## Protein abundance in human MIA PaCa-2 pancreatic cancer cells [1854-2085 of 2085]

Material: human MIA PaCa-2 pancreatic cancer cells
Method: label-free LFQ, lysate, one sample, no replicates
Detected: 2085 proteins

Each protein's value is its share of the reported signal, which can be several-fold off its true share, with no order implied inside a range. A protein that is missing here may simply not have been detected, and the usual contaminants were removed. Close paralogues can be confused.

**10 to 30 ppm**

| gene | description |
| --- | --- |
| AAK1/BMP2K | AP2-associated protein kinase 1 |
| AFAP1 | Actin filament-associated protein 1 |
| AFM | Afamin |
| AGK | Acylglycerol kinase, mitochondrial |
| AP1S1/AP1S2 | AP-1 complex subunit sigma-1A |
| APP | Amyloid-beta precursor protein |
| ARFGEF2 | Brefeldin A-inhibited guanine nucleotide-exchange protein 2 |
| ARL6IP4 | ADP-ribosylation factor-like protein 6-interacting protein 4 |
| ARL6IP5 | PRA1 family protein 3 |
| ARMC1 | Armadillo repeat-containing protein 1 |
| BACC1 | BPTF-associated chromatin complex component 1 |
| BAG3 | BAG family molecular chaperone regulator 3 |
| BCL10 | B-cell lymphoma/leukemia 10 |
| BYSL | Bystin |
| C12orf57 | Protein C10 |
| CCDC50 | Coiled-coil domain-containing protein 50 |
| CDK5RAP3 | CDK5 regulatory subunit-associated protein 3 |
| CDK6 | Cyclin-dependent kinase 6 |
| CFDP1 | Craniofacial development protein 1 |
| CHMP2B | Charged multivesicular body protein 2b |
| CIP2A | Protein CIP2A |
| COA7 | Cytochrome c oxidase assembly factor 7 |
| COMMD9 | COMM domain-containing protein 9 |
| CORO7/PAM16 | Coronin-7 |
| CSTF3 | Cleavage stimulation factor subunit 3 |
| CTNNBL1 | Beta-catenin-like protein 1 |
| CUL3 | Cullin-3 |
| DARS2 | Aspartate--tRNA ligase, mitochondrial |
| DCTN5 | Dynactin subunit 5 |
| DDX24 | ATP-dependent RNA helicase DDX24 |
| DDX50 | ATP-dependent RNA helicase DDX50 |
| DDX56 | Probable ATP-dependent RNA helicase DDX56 |
| DHX30 | ATP-dependent RNA helicase DHX30 |
| DHX36 | ATP-dependent DNA/RNA helicase DHX36 |
| DRG2 | Developmentally-regulated GTP-binding protein 2 |
| ECHDC1 | Ethylmalonyl-CoA decarboxylase |
| ERGIC3 | Endoplasmic reticulum-Golgi intermediate compartment protein 3 |
| ERI3 | ERI1 exoribonuclease 3 |
| ETS1 | Protein C-ets-1 |
| FAM98A | Protein FAM98A |
| FBLN1 | Fibulin-1 |
| FKBP8 | Peptidyl-prolyl cis-trans isomerase FKBP8 |
| FMR1 | Fragile X messenger ribonucleoprotein 1 |
| FNTA | Protein farnesyltransferase/geranylgeranyltransferase type-1 subunit alpha |
| FOXK1/FOXK2 | Forkhead box protein K1 |
| FTO | Alpha-ketoglutarate-dependent dioxygenase FTO |
| GCA | Grancalcin |
| GCLM | Glutamate--cysteine ligase regulatory subunit |
| GNL1 | Guanine nucleotide-binding protein-like 1 |
| GPT2/GPT | Alanine aminotransferase 2 |
| HLA-C | HLA class I histocompatibility antigen, C alpha chain |
| HM13 | Signal peptide peptidase |
| HSPA14 | Heat shock 70 kDa protein 14 |
| HTATSF1 | 17S U2 SnRNP complex component HTATSF1 |
| HYI | Putative hydroxypyruvate isomerase |
| IGF2R | Cation-independent mannose-6-phosphate receptor |
| IK | Protein Red |
| IMPDH1 | Inosine-5'-monophosphate dehydrogenase 1 |
| INTS3 | Integrator complex subunit 3 |
| IWS1 | Protein IWS1 homolog |
| KCMF1 | E3 ubiquitin-protein ligase KCMF1 |
| KIF13B | Kinesin-like protein KIF13B |
| KLC2 | Kinesin light chain 2 |
| LAMC1 | Laminin subunit gamma-1 |
| LUM | Lumican |
| MAP2K3/MAP2K6 | Dual specificity mitogen-activated protein kinase kinase 3 |
| MCMBP | Mini-chromosome maintenance complex-binding protein |
| MET/FRK/MST1R | Hepatocyte growth factor receptor |
| MFAP1 | Microfibrillar-associated protein 1 |
| MOB1A | MOB kinase activator 1A |
| MPHOSPH10 | U3 small nucleolar ribonucleoprotein protein MPP10 |
| MRI1 | Methylthioribose-1-phosphate isomerase |
| MRPL21 | Large ribosomal subunit protein bL21m |
| MRPL40 | Large ribosomal subunit protein mL40 |
| MRPL47 | Large ribosomal subunit protein uL29m |
| MRPL50 | Large ribosomal subunit protein mL50 |
| MRPS27 | Small ribosomal subunit protein mS27 |
| MRPS34 | Small ribosomal subunit protein mS34 |
| MRPS9 | Small ribosomal subunit protein uS9m |
| MYCBP | c-Myc-binding protein |
| MYEF2 | Myelin expression factor 2 |
| NBN | Nibrin |
| NCK1/NCK2 | SH2/SH3 adapter protein NCK1 |
| NDRG3 | Protein NDRG3 |
| NDUFA12 | NADH dehydrogenase [ubiquinone] 1 alpha subcomplex subunit 12 |
| NDUFA13 | NADH dehydrogenase [ubiquinone] 1 alpha subcomplex subunit 13 |
| NDUFAF2 | NADH dehydrogenase [ubiquinone] 1 alpha subcomplex assembly factor 2 |
| NECAP2 | Adaptin ear-binding coat-associated protein 2 |
| NELFE | Negative elongation factor E |
| NGDN | Neuroguidin |
| NIF3L1 | NIF3-like protein 1 |
| NMES1 | Normal mucosa of esophagus-specific gene 1 protein |
| NOC4L | Nucleolar complex protein 4 homolog |
| NOL6 | Nucleolar protein 6 |
| NOP14 | Nucleolar protein 14 |
| NRBP1 | Nuclear receptor-binding protein |
| NSDHL | Sterol-4-alpha-carboxylate 3-dehydrogenase, decarboxylating |
| PARP4 | Protein mono-ADP-ribosyltransferase PARP4 |
| PCYT2 | Ethanolamine-phosphate cytidylyltransferase |
| PDHX | Pyruvate dehydrogenase protein X component, mitochondrial |
| PIN1/PIN1P1 | Peptidyl-prolyl cis-trans isomerase NIMA-interacting 1 |
| PLBD1 | Phospholipase B-like 1 |
| PLCB3 | 1-phosphatidylinositol 4,5-bisphosphate phosphodiesterase beta-3 |
| PLGRKT | Plasminogen receptor (KT) |
| PMM2/PMM1 | Phosphomannomutase 2 |
| PMVK | Phosphomevalonate kinase |
| POLR2C | DNA-directed RNA polymerase II subunit RPB3 |
| PPCS | Phosphopantothenate--cysteine ligase |
| PPID | Peptidyl-prolyl cis-trans isomerase D |
| PPM1B | Protein phosphatase 1B |
| PPP4R2 | Serine/threonine-protein phosphatase 4 regulatory subunit 2 |
| PPP4R3A | Serine/threonine-protein phosphatase 4 regulatory subunit 3A |
| PRC1 | Protein regulator of cytokinesis 1 |
| PRKRA | Interferon-inducible double-stranded RNA-dependent protein kinase activator A |
| PRPSAP2 | Phosphoribosyl pyrophosphate synthase-associated protein 2 |
| PRRC2C | Protein PRRC2C |
| PTER | N-acetyltaurine hydrolase |
| PTK2 | Focal adhesion kinase 1 |
| PUS7 | Pseudouridylate synthase 7 homolog |
| PWP2 | Periodic tryptophan protein 2 homolog |
| QRICH1 | Transcriptional regulator QRICH1 |
| QSOX2 | Sulfhydryl oxidase 2 |
| RBM17 | Splicing factor 45 |
| RBM28 | RNA-binding protein 28 |
| RBMS1/RBMS3 | RNA-binding motif, single-stranded-interacting protein 1 |
| RCL1 | RNA 3'-terminal phosphate cyclase-like protein |
| RNMT | mRNA cap guanine-N(7) methyltransferase |
| RPP30 | Ribonuclease P protein subunit p30 |
| RTF2 | Replication termination factor 2 |
| SCRIB | Protein scribble homolog |
| SEC16A | Protein transport protein Sec16A |
| SETD3 | Actin-histidine N-methyltransferase |
| SLK | STE20-like serine/threonine-protein kinase |
| SMARCA1 | SWI/SNF-related matrix-associated actin-dependent regulator of chromatin subfamily A member 1 |
| SMARCC1/SARDH | SWI/SNF complex subunit SMARCC1 |
| SMARCC2 | SWI/SNF complex subunit SMARCC2 |
| SMARCE1 | SWI/SNF-related matrix-associated actin-dependent regulator of chromatin subfamily E member 1 |
| SPART | Spartin |
| SPATS2 | Spermatogenesis-associated serine-rich protein 2 |
| SPC24 | Kinetochore protein Spc24 |
| SPTLC2 | Serine palmitoyltransferase 2 |
| SRA1 | Steroid receptor RNA activator 1 |
| SRGAP2/SRGAP2B/SRGAP2C | SLIT-ROBO Rho GTPase-activating protein 2 |
| SSU72 | RNA polymerase II subunit A C-terminal domain phosphatase SSU72 |
| STK3 | Serine/threonine-protein kinase 3 |
| SUPT5H | Transcription elongation factor SPT5 |
| SYNJ2BP | Synaptojanin-2-binding protein |
| TAOK3 | Serine/threonine-protein kinase TAO3 |
| TBC1D4 | TBC1 domain family member 4 |
| TCEAL4 | Transcription elongation factor A protein-like 4 |
| TES | Testin |
| TFPI | Tissue factor pathway inhibitor |
| TGOLN2 | Trans-Golgi network integral membrane protein 2 |
| TMEM165 | Putative divalent cation/proton antiporter TMEM165 |
| TRIR | Telomerase RNA component interacting RNase |
| UAP1L1 | UDP-N-acetylhexosamine pyrophosphorylase-like protein 1 |
| UBE2A | Ubiquitin-conjugating enzyme E2 A |
| UBLCP1 | Ubiquitin-like domain-containing CTD phosphatase 1 |
| UBQLN2 | Ubiquilin-2 |
| UCK2 | Uridine-cytidine kinase 2 |
| UHRF2 | E3 ubiquitin-protein ligase UHRF2 |
| UTP14A/UTP14C | U3 small nucleolar RNA-associated protein 14 homolog A |
| UTP15 | U3 small nucleolar RNA-associated protein 15 homolog |
| VPS26B | Vacuolar protein sorting-associated protein 26B |
| VPS28 | Vacuolar protein sorting-associated protein 28 homolog |
| WDFY1 | WD repeat and FYVE domain-containing protein 1 |
| WDR4 | tRNA (guanine-N(7)-)-methyltransferase non-catalytic subunit WDR4 |
| YARS2 | Tyrosine--tRNA ligase, mitochondrial |
| YLPM1 | YLP motif-containing protein 1 |
| ZC3H14 | Zinc finger CCCH domain-containing protein 14 |
| ZNF622 | Cytoplasmic 60S subunit biogenesis factor ZNF622 |

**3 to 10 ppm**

| gene name | protein |
| --- | --- |
| AATF | Protein AATF |
| AKT1/AKT3 | RAC-alpha serine/threonine-protein kinase |
| ARHGAP23 | Rho GTPase-activating protein 23 |
| ATAD1 | Outer mitochondrial transmembrane helix translocase |
| ATAD2 | ATPase family AAA domain-containing protein 2 |
| CCDC85C | Coiled-coil domain-containing protein 85C |
| CDC16 | Cell division cycle protein 16 homolog |
| CDC26 | Anaphase-promoting complex subunit CDC26 |
| CDC73 | Parafibromin |
| CHTOP | Chromatin target of PRMT1 protein |
| CIT | Citron Rho-interacting kinase |
| COLGALT1 | Procollagen galactosyltransferase 1 |
| DAB2 | Disabled homolog 2 |
| DAGLB | Diacylglycerol lipase-beta |
| DDX51 | ATP-dependent RNA helicase DDX51 |
| DHODH | Dihydroorotate dehydrogenase (quinone), mitochondrial |
| DHX16 | Pre-mRNA-splicing factor ATP-dependent RNA helicase DHX16 |
| DHX29 | ATP-dependent RNA helicase DHX29 |
| DYNC2H1 | Cytoplasmic dynein 2 heavy chain 1 |
| ECT2 | Protein ECT2 |
| FAHD2A/FAHD2B | Oxaloacetate tautomerase FAHD2A, mitochondrial |
| GALNT2 | Polypeptide N-acetylgalactosaminyltransferase 2 |
| GLUL | Glutamine synthetase |
| GPD2 | Glycerol-3-phosphate dehydrogenase, mitochondrial |
| HAUS6 | HAUS augmin-like complex subunit 6 |
| HEATR3 | HEAT repeat-containing protein 3 |
| IFT27 | Intraflagellar transport protein 27 homolog |
| KIF2C | Kinesin-like protein KIF2C |
| LAMTOR2 | Ragulator complex protein LAMTOR2 |
| MAP4K5/MAP4K3 | Mitogen-activated protein kinase kinase kinase kinase 5 |
| MRPL22 | Large ribosomal subunit protein uL22m |
| NLRP10 | NACHT, LRR and PYD domains-containing protein 10 |
| NOL10 | Nucleolar protein 10 |
| OSTF1 | Osteoclast-stimulating factor 1 |
| PDPR | Pyruvate dehydrogenase phosphatase regulatory subunit, mitochondrial |
| PFKFB2/PFKFB4 | 6-phosphofructo-2-kinase/fructose-2,6-bisphosphatase 2 |
| PIK3R4 | Phosphoinositide 3-kinase regulatory subunit 4 |
| PLK1 | Serine/threonine-protein kinase PLK1 |
| POGLUT1 | Protein O-glucosyltransferase 1 |
| POLDIP3 | Polymerase delta-interacting protein 3 |
| POLE4 | DNA polymerase epsilon subunit 4 |
| POLR1A | DNA-directed RNA polymerase I subunit RPA1 |
| POLR2G | DNA-directed RNA polymerase II subunit RPB7 |
| RASA3 | Ras GTPase-activating protein 3 |
| RASAL2 | Ras GTPase-activating protein nGAP |
| RRP8 | Ribosomal RNA-processing protein 8 |
| SNTB2 | Beta-2-syntrophin |
| SPECC1L | Cytospin-A |
| SPIN3/SPIN1/SPIN2B/… | Spindlin-3 |
| TBC1D13 | TBC1 domain family member 13 |
| TBCD | Tubulin-specific chaperone D |
| TOR1A | Torsin-1A |
| TRMT5 | tRNA (guanine(37)-N(1))-methyltransferase |
| TXNIP | Thioredoxin-interacting protein |
| UBR7 | Putative E3 ubiquitin-protein ligase UBR7 |
| UTP4 | U3 small nucleolar RNA-associated protein 4 homolog |
| VPS35L | VPS35 endosomal protein-sorting factor-like |
| WDR3 | WD repeat-containing protein 3 |
| YTHDC1 | YTH domain-containing protein 1 |

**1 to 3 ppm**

| gene | name |
| --- | --- |
| MTMR9 | Myotubularin-related protein 9 |
| RFC1 | Replication factor C subunit 1 |